## PC 18:0_14:1

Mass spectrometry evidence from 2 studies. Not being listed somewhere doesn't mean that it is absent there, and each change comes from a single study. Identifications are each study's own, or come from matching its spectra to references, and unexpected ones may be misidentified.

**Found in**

liver (Macaca fascicularis) — 1 study
blood serum (Macaca fascicularis) — 1 study
hepatic portal vein serum (Macaca fascicularis) — 1 study
bone marrow-derived macrophages (Mus musculus) — 1 study

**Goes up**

bone marrow-derived macrophages from male C57BL/6J mice | TLR7 ligand (48 h) vs untreated | quantified only in TLR7 (n=4)
bone marrow-derived macrophages from male C57BL/6J mice | TLR9 ligand (48 h) vs untreated | quantified only in TLR9 (n=4)
bone marrow-derived macrophages differentiated in culture from C57BL/6J mice | TLR2 ligand (24 h) vs untreated | 1.6x (n=4)
bone marrow-derived macrophages differentiated in culture from C57BL/6J mice | TLR7 ligand (24 h) vs untreated | 2.4x (n=4)
bone marrow-derived macrophages differentiated in culture from C57BL/6J mice | TLR9 ligand (24 h) vs untreated | 1.8x (n=4)
bone marrow-derived macrophages differentiated in culture from C57BL/6J mice | TLR2 ligand (48 h) vs untreated | quantified only in TLR2 48 h (n=4); this study has 2 more such comparisons
bone marrow-derived macrophages from C57BL/6J mice | TLR2 ligand (48 h) vs untreated, wild type | quantified only in WT TLR2 (n=4)
bone marrow-derived macrophages from C57BL/6J mice | TLR2 ligand (48 h) vs untreated, TRIF knockout | quantified only in TRIFKO TLR2 (n=4)
bone marrow-derived macrophages from C57BL/6J mice | TLR3 ligand (48 h) vs untreated, TRIF knockout | quantified only in TRIFKO TLR3 (n=4)
bone marrow-derived macrophages from C57BL/6J mice | TLR2 ligand (48 h) vs untreated | quantified only in WT TLR2 (n=4)
bone marrow-derived macrophages from C57BL/6J mice | TLR7 ligand (48 h) vs untreated | quantified only in WT TLR7 (n=4)
bone marrow-derived macrophages from C57BL/6J mice | TLR9 ligand (48 h) vs untreated | quantified only in WT TLR9 (n=4)
bone marrow-derived macrophages from C57BL/6J mice, wild-type | TLR4 ligand vs untreated | quantified only in TLR4 (n=4)
bone marrow-derived macrophages from C57BL/6J mice, IFNAR knockout | TLR4 ligand vs untreated, in IFNAR knockout cells | quantified only in TLR4 (n=4)